# DMTN Dematin in Macaca mulatta

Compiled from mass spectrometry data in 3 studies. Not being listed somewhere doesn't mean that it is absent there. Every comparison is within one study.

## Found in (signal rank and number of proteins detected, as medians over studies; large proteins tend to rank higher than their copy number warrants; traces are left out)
• superior temporal gyrus: rank 360 of 6000 (1 study)
• frontal pole: rank 480 of 6000 (1 study)
• hypothalamus: rank 500 of 6100 (1 study)
• dorsolateral prefrontal cortex: rank 760 of 1100 (1 study)

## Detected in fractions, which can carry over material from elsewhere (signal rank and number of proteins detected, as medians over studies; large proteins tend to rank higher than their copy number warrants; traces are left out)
• prefrontal cortex, heat-stable fraction: rank 38 of 1200 (1 study)